# TGGT1_203490 (GNL3L/Grn1 GTPase), Toxoplasma gondii

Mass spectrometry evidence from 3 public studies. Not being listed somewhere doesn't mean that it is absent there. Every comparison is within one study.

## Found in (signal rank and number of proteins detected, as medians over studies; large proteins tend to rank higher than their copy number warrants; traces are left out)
  tachyzoites [no. 1400 of 4800 (2 studies, 1300 to 1500)]
  cultured cells [no. 1600 of 2600 (1 study)]

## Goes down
  Toxoplasma gondii GT1 tachyzoites purified from infected human foreskin fibroblast cultures; iron depletion (deferoxamine) vs control: 1.9x (n=3)